**Cytoadherence linked asexual protein 8 (PF3D7_0831600), Plasmodium falciparum**

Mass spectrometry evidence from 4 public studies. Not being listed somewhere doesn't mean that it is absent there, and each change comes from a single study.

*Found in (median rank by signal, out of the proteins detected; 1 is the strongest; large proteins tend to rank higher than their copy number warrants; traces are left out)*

- gametocytes [#1100 of 4300 (1 study)]
- cultured cells [#1500 of 3800 (2 studies, 1200 to 1800)]
- cultured cells (Plasmodium falciparum with Homo sapiens) [#1400 of 2500 (1 study)]
- asexual blood stage (Plasmodium falciparum with Homo sapiens) [#2300 of 5900 (1 study)]